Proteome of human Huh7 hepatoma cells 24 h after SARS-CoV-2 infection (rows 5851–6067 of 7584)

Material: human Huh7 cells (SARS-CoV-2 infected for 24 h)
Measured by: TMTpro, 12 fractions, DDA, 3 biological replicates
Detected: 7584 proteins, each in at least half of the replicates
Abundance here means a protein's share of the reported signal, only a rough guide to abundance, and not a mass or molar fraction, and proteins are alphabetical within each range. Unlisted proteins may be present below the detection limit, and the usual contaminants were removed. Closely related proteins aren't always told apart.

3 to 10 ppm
Gene name	Matched species
9b	Severe acute respiratory syndrome coronavirus 2
ACTR3B	Homo sapiens
ADGRA3	Homo sapiens
AGMO	Homo sapiens
AKTIP	Homo sapiens
ALS2	Homo sapiens
AMBRA1	Homo sapiens
ANK2	Homo sapiens
ANKRD11	Homo sapiens
ARHGAP19	Homo sapiens
ARNT	Homo sapiens
ARPP19	Homo sapiens
ASAP3	Homo sapiens
ASMTL	Homo sapiens
ATP11C	Homo sapiens
ATRIP	Homo sapiens
AVEN	Homo sapiens
BBS4	Homo sapiens
BBX	Homo sapiens
BCL9L	Homo sapiens
BECN1	Homo sapiens
BRAF	Homo sapiens
BRCA1	Homo sapiens
C11orf68	Homo sapiens
CAMSAP1	Homo sapiens
CASKIN2	Homo sapiens
CCDC138	Homo sapiens
CCDC69	Homo sapiens
CD320	Homo sapiens
CDC25C	Homo sapiens
CENPO	Homo sapiens
CEP290	Homo sapiens
CIAO2A	Homo sapiens
CLK1	Homo sapiens
CLTCL1	Homo sapiens
CMTM4	Homo sapiens
COMMD8	Homo sapiens
CP	Homo sapiens
CXorf38	Homo sapiens
CYHR1	Homo sapiens
CYP4F12	Homo sapiens
DCP1B	Homo sapiens
DCUN1D3	Homo sapiens
DDHD2	Homo sapiens
DEGS1	Homo sapiens
DHRS11	Homo sapiens
DMPK	Homo sapiens
DNMBP	Homo sapiens
DOLK	Homo sapiens
DYNC2LI1	Homo sapiens
E2F3	Homo sapiens
EDEM2	Homo sapiens
EEF2K	Homo sapiens
EIF1AD	Homo sapiens
ELF2	Homo sapiens
ENTPD4	Homo sapiens
ERCC1	Homo sapiens
ERF	Homo sapiens
ESCO2	Homo sapiens
EXTL2	Homo sapiens
FAM120B	Homo sapiens
FAM210B	Homo sapiens
FAM234A	Homo sapiens
FAM76A	Homo sapiens
FBXL20	Homo sapiens
FEM1B	Homo sapiens
FLYWCH2	Homo sapiens
FN3K	Homo sapiens
FURIN	Homo sapiens
GABPB1	Homo sapiens
GALC	Homo sapiens
GINS2	Homo sapiens
GLYCTK	Homo sapiens
GNA14	Homo sapiens
GORAB	Homo sapiens
GPATCH1	Homo sapiens
GPR108	Homo sapiens
GPR180	Homo sapiens
HELZ2	Homo sapiens
HERC1	Homo sapiens
HIPK1	Homo sapiens
HMG20B	Homo sapiens
HYCC1	Homo sapiens
IFT172	Homo sapiens
ING4	Homo sapiens
INPP5B	Homo sapiens
INPP5F	Homo sapiens
IRAG2	Homo sapiens
JUND	Homo sapiens
KAT5	Homo sapiens
KBTBD2	Homo sapiens
KBTBD4	Homo sapiens
KBTBD6	Homo sapiens
KCTD9	Homo sapiens
KMT5B	Homo sapiens
KRAS	Homo sapiens
L3HYPDH	Homo sapiens
LAMA3	Homo sapiens
LGALSL	Homo sapiens
LIX1L	Homo sapiens
LRATD2	Homo sapiens
LRCH2	Homo sapiens
LRIG3	Homo sapiens
MANEAL	Homo sapiens
MASTL	Homo sapiens
MEF2D	Homo sapiens
MFGE8	Homo sapiens
MGAT4A	Homo sapiens
MICAL2	Homo sapiens
MINDY3	Homo sapiens
MLLT3	Homo sapiens
MMS22L	Homo sapiens
MON1B	Homo sapiens
MOSPD1	Homo sapiens
MRM2	Homo sapiens
MRTFB	Homo sapiens
MSL3	Homo sapiens
MTARC2	Homo sapiens
MTMR3	Homo sapiens
MTMR6	Homo sapiens
NAA30	Homo sapiens
NAGPA	Homo sapiens
NARF	Homo sapiens
NCOA3	Homo sapiens
NDOR1	Homo sapiens
NFATC2	Homo sapiens
NFATC2IP	Homo sapiens
NFIC	Homo sapiens
NSMCE1	Homo sapiens
OFD1	Homo sapiens
ORC6	Homo sapiens
OSBPL1A	Homo sapiens
PANK2	Homo sapiens
PAQR7	Homo sapiens
PFKFB2	Homo sapiens
PGAP4	Homo sapiens
PHC1	Homo sapiens
PHLDB1	Homo sapiens
PJA2	Homo sapiens
PKD2	Homo sapiens
PLA2G12A	Homo sapiens
PLEKHJ1	Homo sapiens
PLEKHM2	Homo sapiens
PLSCR1	Homo sapiens
PPM1L	Homo sapiens
PRDM15	Homo sapiens
PRKD1	Homo sapiens
PRPF18	Homo sapiens
PSRC1	Homo sapiens
PUS3	Homo sapiens
PUSL1	Homo sapiens
RAB30	Homo sapiens
RAD9A	Homo sapiens
RASSF1	Homo sapiens
RASSF7	Homo sapiens
RBP1	Homo sapiens
RCHY1	Homo sapiens
RMDN2	Homo sapiens
RMI1	Homo sapiens
RNF10	Homo sapiens
RNF138	Homo sapiens
RSAD1	Homo sapiens
RSRC1	Homo sapiens
RUSC1	Homo sapiens
SALL1	Homo sapiens
SCAP	Homo sapiens
SELENOT	Homo sapiens
SEPHS2	Homo sapiens
SERPINA5	Homo sapiens
SF3B5	Homo sapiens
SFXN5	Homo sapiens
SHARPIN	Homo sapiens
SHROOM2	Homo sapiens
SIX1	Homo sapiens
SKI	Homo sapiens
SKIL	Homo sapiens
SLC25A16	Homo sapiens
SLC25A42	Homo sapiens
SMG6	Homo sapiens
SMIM7	Homo sapiens
SMUG1	Homo sapiens
SORBS1	Homo sapiens
SQOR	Homo sapiens
STARD3NL	Homo sapiens
STX16	Homo sapiens
STXBP5	Homo sapiens
SVIL	Homo sapiens
TACC2	Homo sapiens
TADA2B	Homo sapiens
TAF5L	Homo sapiens
TAOK3	Homo sapiens
TAP1	Homo sapiens
TCF3	Homo sapiens
TCIRG1	Homo sapiens
TIPIN	Homo sapiens
TLCD4	Homo sapiens
TMLHE	Homo sapiens
TRAF7	Homo sapiens
TRAFD1	Homo sapiens
TRIT1	Homo sapiens
TRPS1	Homo sapiens
TSEN54	Homo sapiens
UBL7	Homo sapiens
UNC13B	Homo sapiens
UNK	Homo sapiens
USF2	Homo sapiens
WASF3	Homo sapiens
ZBTB33	Homo sapiens
ZBTB48	Homo sapiens
ZCCHC4	Homo sapiens
ZCCHC9	Homo sapiens
ZDHHC18	Homo sapiens
ZDHHC20	Homo sapiens
ZMIZ1	Homo sapiens
ZMYM1	Homo sapiens
ZNF286A	Homo sapiens
ZNF93	Homo sapiens